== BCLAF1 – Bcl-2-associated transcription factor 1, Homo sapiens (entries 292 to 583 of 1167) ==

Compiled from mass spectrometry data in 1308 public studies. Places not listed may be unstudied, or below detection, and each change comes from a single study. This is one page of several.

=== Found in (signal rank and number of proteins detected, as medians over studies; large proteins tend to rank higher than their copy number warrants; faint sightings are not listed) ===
* brain organoids (Homo sapiens with Oropouche virus): rank 780 of 5200 (1 study)
* A549 cells (Homo sapiens with Influenza A virus): rank 910 of 7100 (4 studies, 480 to 1300)
* brainstem organoids: rank 600 of 3000 (1 study)
* A375 cells: rank 820 of 5800 (15 studies, middle half 720 to 920)
* chronic lymphocytic leukemia cells: rank 670 of 3800 (3 studies, 600 to 740)
* retinal pigment epithelium: rank 920 of 7100 (1 study)
* choroid plexus organoids: rank 870 of 6300 (1 study)
* diffuse intrinsic pontine glioma cells: rank 560 of 2600 (1 study)
* cerebral organoids: rank 810 of 5400 (9 studies, middle half 640 to 880)
* induced pluripotent stem cells: rank 920 of 7000 (20 studies, middle half 600 to 1100)
* SET-2 cells: rank 850 of 5900 (1 study)
* SW1463 cells: rank 1000 of 8600 (1 study)
* iPSC-derived cardiomyocyte differentiation culture: rank 740 of 4400 (1 study)
* blood outgrowth endothelial cells: rank 1000 of 8300 (1 study)
* NCI-H23 cells: rank 820 of 5400 (2 studies, 520 to 1100)
* cortical organoids: rank 780 of 4900 (4 studies, 430 to 1400)
* SU.86.86 cells: rank 1000 of 7900 (1 study)
* dermal microvascular endothelial cells: rank 920 of 6700 (2 studies, 820 to 1000)
* H4 cells: rank 810 of 5100 (1 study)
* mesangial cells: rank 930 of 6800 (1 study)
* ventricular zone: rank 570 of 2600 (1 study)
* NCI-H292 cells: rank 870 of 6000 (1 study)
* prostate cancer cells: rank 760 of 4500 (4 studies, 360 to 1100)
* H460 cells: rank 780 of 4800 (2 studies, 460 to 1100)
* umbilical cord blood: rank 530 of 2200 (1 study)
* MEL202 R625G-DEG cells: rank 1000 of 7900 (1 study)
* NCI-H1975 cells: rank 840 of 5500 (2 studies, 600 to 1100)
* hTERT RPE-1 cells: rank 960 of 7100 (3 studies, 660 to 1200)
* fibroblasts (Homo sapiens with human cytomegalovirus): rank 930 of 6600 (1 study)
* Caco-2 cells: rank 830 of 5200 (5 studies, 390 to 3100)
* imBMEP-A cells: rank 680 of 3500 (1 study)
* Panc-1 cells: rank 860 of 5600 (8 studies, middle half 690 to 1100)
* endothelial colony forming cells: rank 1000 of 8300 (1 study)
* SeAx cells: rank 680 of 3500 (1 study)
* LGG275 astrocytoma cells: rank 840 of 5300 (1 study)
* EA.hy926 cells: rank 1000 of 7900 (2 studies, 880 to 1200)
* H1299 cells: rank 990 of 7300 (3 studies, 620 to 2200)
* JeKo-1 cells: rank 860 of 5500 (1 study)
* low-grade serous ovarian cancer cells: rank 680 of 3400 (1 study)
* BT40 cells: rank 790 of 4600 (1 study)
* naive T cells: rank 860 of 5400 (1 study)
* HSC-6 cells: rank 660 of 3200 (1 study)
* iPSC-derived neurons: rank 960 of 6800 (6 studies, 580 to 1800)
* bone marrow leukemic blasts: rank 540 of 2200 (1 study)
* UM-UC-3 cells: rank 750 of 4100 (2 studies, 700 to 800)
* cortical plate: rank 600 of 2600 (1 study)
* ALL-SIL cells: rank 680 of 3300 (1 study)
* HCT-15 cells: rank 900 of 5900 (2 studies, 500 to 1300)
* CD34+ bone marrow cells: rank 750 of 4100 (1 study)
* pancreatic cancer cells: rank 940 of 6300 (3 studies, 320 to 1300)
* BJ-5ta cells: rank 950 of 6400 (1 study)
* iPSC-derived cardiomyocytes: rank 800 of 4600 (8 studies, middle half 450 to 1300)
* HFFF2 cells: rank 970 of 6700 (1 study)
* osteoblasts: rank 1000 of 7100 (1 study)
* U251 cells: rank 880 of 5400 (3 studies, 870 to 1100)
* BxPC-3 cells: rank 580 of 2400 (1 study)
* NCI-H838 cells: rank 670 of 3100 (1 study)
* AML cells: rank 920 of 5800 (4 studies, 440 to 1200)
* peripheral blood mononuclear cells: rank 930 of 5900 (5 studies, 700 to 1600)
* HFF-1 cells: rank 840 of 4700 (4 studies, 790 to 1600)
* THP-1 cells (Homo sapiens with Mycobacterium marinum): rank 680 of 3100 (1 study)
* LM2 cells: rank 1100 of 7400 (1 study)
* HD-MB03 cells: rank 810 of 4300 (2 studies, 450 to 1200)
* HL-60 cells: rank 850 of 4800 (4 studies, 740 to 1200)
* bone marrow plasma cells: rank 860 of 4900 (2 studies, 630 to 1100)
* fibroblasts: rank 930 of 5700 (6 studies, 630 to 2100)
* RCC4 cells: rank 980 of 6300 (1 study)
* BLM cells: rank 1100 of 7700 (1 study)
* SiHa cells (Homo sapiens with Human papillomavirus type 16): rank 770 of 3900 (1 study)
* iPSC-derived astrocytes: rank 1000 of 6800 (4 studies, 640 to 2400)
* N/TERT keratinocytes: rank 850 of 4700 (1 study)
* HFF-1 cells (Homo sapiens with Human betaherpesvirus 5): rank 890 of 5100 (1 study)
* MCF-7 cells: rank 830 of 4400 (34 studies, middle half 540 to 1100)
* LNCaP cells: rank 970 of 6000 (7 studies, 330 to 1400)
* T47D cells: rank 870 of 4800 (7 studies, 440 to 1900)
* differentiated SH-SY5Y cells: rank 460 of 1300 (1 study)
* DAOY cells: rank 970 of 5900 (2 studies, 640 to 1300)
* THP-1 macrophages: rank 880 of 4800 (9 studies, middle half 690 to 1300)
* 143B cells: rank 860 of 4500 (1 study)
* glioma stem cells: rank 930 of 5300 (2 studies, 700 to 1200)
* bone marrow mesenchymal progenitor cells: rank 750 of 3500 (1 study)
* iPSC-derived microglia: rank 1000 of 6500 (3 studies, 260 to 1700)
* enteroids: rank 1000 of 6300 (1 study)
* ovarian carcinoma: rank 850 of 4400 (1 study)
* head and neck squamous cell carcinoma tumor: rank 1200 of 9200 (1 study)
* A549 cells (Homo sapiens with Severe acute respiratory syndrome coronavirus 2): rank 810 of 4100 (4 studies, 550 to 1200)
* midbrain organoids: rank 850 of 4400 (2 studies, 720 to 970)
* MCF10A cells: rank 860 of 4500 (10 studies, middle half 630 to 1200)
* WPMY-1 cells: rank 720 of 3100 (1 study)
* SK-MEL-147 cells: rank 1200 of 8000 (1 study)
* HepAD38 cells: rank 860 of 4400 (1 study)
* breast cell lines: rank 630 of 2300 (1 study)
* Caki-2 cells: rank 750 of 3300 (1 study)
* NT2-D1 cells: rank 910 of 4800 (1 study)
* HFFF2 cells (Homo sapiens with Human betaherpesvirus 5): rank 1100 of 6800 (1 study)
* colon organoids: rank 760 of 3300 (3 studies, 740 to 1400)
* AML blasts: rank 1000 of 5800 (2 studies, 700 to 1300)
* bronchial epithelial cells (Homo sapiens with Severe acute respiratory syndrome-related coronavirus): rank 980 of 5400 (1 study)
* Ramos cells: rank 890 of 4500 (5 studies, 600 to 1600)
* limbal epithelial stem cells: rank 850 of 4100 (1 study)
* bone marrow: rank 830 of 3800 (2 studies, 580 to 1100)
* lentoid bodies: rank 1200 of 8700 (1 study)
* NCI-H660 cells: rank 1300 of 9500 (1 study)
* Huh1 cells: rank 1000 of 5900 (2 studies, 860 to 1200)
* naive B cells: rank 770 of 3300 (2 studies, 740 to 800)
* RD cells (Homo sapiens with Enterovirus A71): rank 690 of 2600 (1 study)
* MOLT-16 cells: rank 780 of 3400 (1 study)
* HSB-2 cells: rank 780 of 3300 (1 study)
* H1944 cells: rank 700 of 2700 (1 study)
* U2OS cells: rank 950 of 5000 (19 studies, middle half 770 to 1300)
* dermal lymphatic endothelial cells: rank 930 of 4600 (1 study)
* bronchial epithelial cells (Homo sapiens with Severe acute respiratory syndrome coronavirus 2): rank 1000 of 5400 (1 study)
* MDA-MB-231 cells: rank 900 of 4300 (38 studies, middle half 600 to 1200)
* CCRF-CEM cells: rank 820 of 3600 (1 study)
* HUVEC: rank 1100 of 6300 (6 studies, 720 to 2100)
* H1975 cells: rank 750 of 3000 (1 study)
* HT-1080 cells: rank 980 of 5000 (5 studies, 440 to 2400)
* mesenchymal stem cells: rank 960 of 4800 (4 studies, 550 to 1800)
* MCF7-TR cells: rank 500 of 1300 (1 study)
* A375R cells: rank 1000 of 5600 (1 study)
* GAMG cells: rank 1200 of 7000 (2 studies, 1100 to 1200)
* WM239A cells: rank 1200 of 7200 (1 study)
* internal thoracic artery endothelial cells: rank 770 of 3000 (1 study)
* HaCaT cells: rank 700 of 2500 (9 studies, middle half 580 to 940)
* tumor pericytes: rank 1100 of 5600 (1 study)
* SCC-25 cells: rank 800 of 3300 (1 study)
* QBI-293 cells: rank 1200 of 7000 (1 study)
* mobilized peripheral blood CD34+ cells: rank 1300 of 8300 (1 study)
* HEK293T cells (Homo sapiens with Human immunodeficiency virus 2): rank 410 of 820 (1 study)
* glioblastoma cells: rank 1100 of 6400 (5 studies, 420 to 2500)
* K029A cells: rank 1200 of 6600 (1 study)
* pluripotent stem cells: rank 1100 of 5600 (1 study)
* testicular peritubular cells: rank 720 of 2600 (2 studies, 700 to 750)
* A-498 cells: rank 1000 of 5300 (2 studies, 1000 to 1100)
* SK-MEL-239 cells: rank 980 of 4700 (1 study)
* ECRF24 cells: rank 830 of 3300 (1 study)
* A431/CCKBR cells: rank 860 of 3500 (1 study)
* dentate gyrus: rank 1000 of 4900 (1 study)
* PC-3 and PC-3M cells: rank 740 of 2600 (1 study)
* ACHN cells: rank 850 of 3400 (1 study)
* H226 cells: rank 820 of 3100 (1 study)
* HPB-ALL cells: rank 830 of 3200 (1 study)
* COR-L24 cells: rank 1400 of 8500 (1 study)
* ovarian tumor: rank 1300 of 7300 (3 studies, 840 to 1400)
* HFFF-TERT fibroblasts: rank 1200 of 6900 (2 studies, 540 to 1900)
* RPMI-8226 cells: rank 1000 of 4900 (3 studies, 680 to 1100)
* meibomian gland carcinoma cells: rank 910 of 3800 (1 study)
* liver spheroids: rank 1100 of 5900 (1 study)
* MOLM-13 cells: rank 1000 of 4800 (4 studies, 480 to 1400)
* SUP-T1 cells: rank 780 of 2700 (2 studies, 660 to 900)
* A2780 cells: rank 1200 of 6100 (4 studies, 700 to 2100)
* T cells: rank 940 of 3900 (6 studies, 450 to 1800)
* HFF-1 cells (Homo sapiens with Monkeypox virus): rank 830 of 3000 (1 study)
* pancreatic cancer cell lines: rank 890 of 3500 (1 study)
* PEER cells: rank 880 of 3400 (1 study)
* iPSC-derived cortical neurons: rank 1100 of 5500 (2 studies, 640 to 1600)
* leukemic stem/progenitor cells: rank 1400 of 7800 (1 study)
* HK-2 cells: rank 1000 of 4600 (2 studies, 990 to 1100)
* pancreatic ductal adenocarcinoma cells: rank 590 of 1400 (1 study)
* AC16 cells: rank 1200 of 6500 (2 studies, 960 to 1500)
* HFFF-TERT fibroblasts (Homo sapiens with Vaccinia virus): rank 1300 of 6900 (2 studies, 570 to 2000)
* HUVEC-CS cells: rank 1200 of 5900 (1 study)
* frontal lobe: rank 850 of 3000 (1 study)
* differentiated neural progenitor cells: rank 1200 of 5900 (1 study)
* RPE1 cells: rank 970 of 3800 (4 studies, 720 to 1400)
* MKL-1 cells (Homo sapiens with Merkel cell polyomavirus): rank 980 of 3900 (1 study)
* RPTEC/TERT1 cells: rank 910 of 3300 (2 studies, 880 to 940)
* iPSC-derived midbrain progenitor cells: rank 1300 of 6700 (1 study)
* THP-1 macrophages (Homo sapiens with Vaccinia virus): rank 1300 of 7200 (1 study)
* lymphoblastoid cells: rank 950 of 3600 (2 studies, 610 to 1300)
* SW1710 cells: rank 800 of 2500 (1 study)
* menstrual blood-derived mesenchymal stem cells: rank 570 of 1300 (1 study)
* A549 cells (Homo sapiens with Influenza B virus): rank 1200 of 5300 (1 study)
* foreskin fibroblasts: rank 870 of 3000 (3 studies, 310 to 1800)
* SK-N-BE(2)-C cells: rank 1100 of 4700 (1 study)
* induced regulatory T cells: rank 940 of 3500 (1 study)
* skeletal muscle organoids: rank 480 of 920 (1 study)
* LN-229 cells: rank 860 of 2900 (1 study)
* MelJuSo cells: rank 1100 of 5000 (2 studies, 720 to 1600)
* bronchial epithelial cells: rank 980 of 3700 (3 studies, 670 to 990)
* synovial fibroblasts: rank 1000 of 4100 (2 studies, 300 to 1800)
* synovial membrane: rank 1300 of 7000 (1 study)
* aortic endothelial cells: rank 1300 of 6100 (2 studies, 970 to 1600)
* U-87 MG cells: rank 1400 of 7400 (3 studies, 1200 to 1400)
* induced neurons: rank 1200 of 5900 (5 studies, 560 to 1400)
* JHOC-5 cells: rank 1400 of 6900 (2 studies, 1300 to 1400)
* pancreatic tumor: rank 1400 of 7600 (3 studies, 800 to 1600)
* cultured breast cell line: rank 1400 of 6900 (1 study)
* BEAS-2B cells: rank 1200 of 5200 (2 studies, 880 to 1500)
* ChiPS4 cells: rank 1000 of 3900 (1 study)
* umbilical vein endothelial cells: rank 1100 of 4100 (6 studies, 300 to 1200)
* kidney tubules: rank 1200 of 5000 (1 study)
* SUM159PT cells: rank 1200 of 5600 (6 studies, 530 to 2500)
* dental pulp stem cells: rank 1100 of 4400 (1 study)
* AGS cells: rank 1200 of 5300 (3 studies, 650 to 1300)
* MUTZ-3 cells: rank 1100 of 4200 (1 study)
* prostate tumor xenograft: rank 650 of 1500 (1 study)
* bone marrow-derived mesenchymal stromal cells: rank 430 of 650 (1 study)
* granulosa cells: rank 1100 of 4000 (4 studies, 810 to 1700)
* NCI-H1650 cells: rank 980 of 3300 (1 study)
* KGN cells: rank 1100 of 4100 (3 studies, 1000 to 1400)
* LOUCY cells: rank 1000 of 3600 (1 study)
* prostate: rank 1200 of 4700 (2 studies, 1100 to 1200)
* prostate cancer organoids: rank 1400 of 7100 (1 study)
* HepaRG cells: rank 800 of 2200 (1 study)
* pleura: rank 1300 of 5500 (1 study)
* PeTa cells: rank 1000 of 3700 (1 study)
* colorectal adenoma: rank 1200 of 5200 (2 studies, 1100 to 1300)
* induced hepatocytes: rank 1300 of 5900 (1 study)
* RT-112 cells: rank 870 of 2600 (1 study)
* esophagus: rank 1200 of 4600 (4 studies, 990 to 1400)
* C3A cells: rank 1000 of 3400 (1 study)
* HPAF-II cells: rank 900 of 2700 (3 studies, 580 to 910)
* 22Rv1 cells: rank 1200 of 5100 (8 studies, middle half 670 to 1300)
* SUIT-2 cells: rank 830 of 2300 (2 studies, 750 to 910)
* C1R cells: rank 820 of 2200 (1 study)
* keratinocytes: rank 1100 of 4100 (6 studies, 820 to 1400)
* LN-18 cells: rank 820 of 2300 (1 study)
* SW1990 cells: rank 1500 of 7000 (1 study)
* Caki-1 cells: rank 830 of 2300 (2 studies, 820 to 850)
* activated CD4+ T cells: rank 1000 of 3400 (1 study)
* iPS cells: rank 1000 of 3400 (5 studies, 500 to 1700)
* cultured adipocytes: rank 1400 of 6000 (1 study)
* ES-2 cells: rank 1200 of 4800 (1 study)
* SK-BR-3 cells: rank 1300 of 5600 (3 studies, 580 to 1800)
* mammary epithelial and breast cancer cell lines: rank 1200 of 4300 (1 study)
* SK-HEP-1 cells: rank 1100 of 3600 (1 study)
* trophoblast stem cells: rank 1300 of 5200 (2 studies, 1100 to 1500)
* iPSC-derived dopaminergic neurons: rank 1700 of 8800 (1 study)
* exocrine pancreas: rank 1400 of 5800 (2 studies, 1100 to 1600)
* intracellular in epithelial cells (Pseudomonas aeruginosa with Homo sapiens): rank 1200 of 4200 (1 study)
* BT-474 cells: rank 1400 of 5800 (4 studies, 300 to 1700)
* MKN cells: rank 840 of 2200 (1 study)
* skin-derived mast cells: rank 1100 of 4100 (1 study)
* OMM2.5 cells: rank 1000 of 3400 (1 study)
* SGBS preadipocytes: rank 910 of 2600 (1 study)
* Patu-T cells: rank 940 of 2800 (1 study)
* monocytes: rank 980 of 3000 (3 studies, 730 to 1100)
* pancreatic duct-like organoids: rank 1300 of 5200 (2 studies, 640 to 2000)
* stem cell-derived cerebral organoids: rank 1400 of 5600 (1 study)
* CD8+ T cells: rank 890 of 2400 (4 studies, 740 to 1300)
* melanoma: rank 1600 of 7300 (3 studies, 830 to 3900)
* Panc 10.05 cells: rank 1400 of 5500 (1 study)
* skin fibroblasts: rank 1100 of 3800 (7 studies, 450 to 1600)
* vertebra bone marrow: rank 1400 of 5400 (1 study)
* epidermal keratinocytes: rank 1100 of 3400 (2 studies, 1000 to 1100)
* C-33 A cells: rank 690 of 1400 (1 study)
* QH cells: rank 1100 of 3500 (1 study)
* HEK293T cells (Homo sapiens with Human immunodeficiency virus 1): rank 530 of 800 (1 study)
* myoblasts: rank 1100 of 3400 (1 study)
* liver metastasis: rank 1600 of 7000 (1 study)
* VM-Cub-1 cells: rank 930 of 2400 (1 study)
* transplanted colon organoids: rank 1300 of 4700 (1 study)
* kidney: rank 1300 of 4500 (3 studies, 920 to 2300)
* myoblasts (Homo sapiens with Zika virus): rank 1100 of 3300 (1 study)
* myotubes: rank 1200 of 3700 (2 studies, 940 to 1400)
* brain microvascular endothelial cells: rank 1300 of 4900 (5 studies, 1000 to 1800)
* SQ20B cells: rank 1100 of 3200 (1 study)
* JSQ-3 cells: rank 1100 of 3300 (1 study)
* SK-N-BE(2) cells: rank 1600 of 6600 (2 studies, 400 to 2700)
* AsPC-1 cells: rank 1200 of 4000 (3 studies, 1100 to 1400)
* honeycomb cyst airway: rank 1200 of 3500 (1 study)
* Burkitt lymphoma tumor: rank 1400 of 4900 (1 study)
* glioblastoma tumor: rank 1100 of 3100 (1 study)
* LX-2 cells: rank 1700 of 7300 (2 studies, 1100 to 2200)
* stem cell-derived cardiomyocyte aggregates: rank 1200 of 4000 (1 study)
* HPDE cells: rank 1000 of 2500 (1 study)
* amniotic fluid cells: rank 1000 of 2700 (1 study)
* HMEC-1 cells: rank 1100 of 3300 (1 study)
* HPAC cells: rank 980 of 2400 (3 studies, 930 to 1100)
* cortical neurons: rank 920 of 2200 (1 study)
* differentiated neurons: rank 1100 of 3200 (1 study)
* WI-38 cells: rank 1000 of 2500 (1 study)
* CA1 region of hippocampus: rank 1500 of 5300 (1 study)
* HFE cells: rank 820 of 1700 (1 study)
* Capan-2 cells: rank 990 of 2400 (3 studies, 960 to 1200)
* cholangiocytes: rank 1700 of 7500 (1 study)
* PC-3 cells: rank 1500 of 5200 (9 studies, middle half 990 to 1600)
* regulatory T cells: rank 1100 of 3100 (1 study)
* monocyte-derived macrophages: rank 1400 of 5000 (8 studies, middle half 1100 to 1800)
* DU145 cells: rank 1600 of 6200 (2 studies, 1000 to 2200)
* cerebellum: rank 1300 of 3700 (4 studies, 890 to 1900)
* NUGC cells: rank 980 of 2200 (1 study)
* lung airway cells: rank 800 of 1500 (1 study)
* gastric tumor tissue immune cells: rank 840 of 1600 (1 study)
* SUIT-2.028 cells: rank 870 of 1700 (1 study)
* craniopharyngioma: rank 1300 of 3600 (1 study)
* conventional CD4+ T cells: rank 1100 of 3000 (1 study)
* intrahepatic cholangiocarcinoma cell lines: rank 1100 of 2700 (1 study)
* KURAMOCHI cells: rank 1500 of 5100 (1 study)
* pelvis bone marrow: rank 1600 of 5500 (1 study)
* 786-O cells: rank 980 of 2200 (1 study)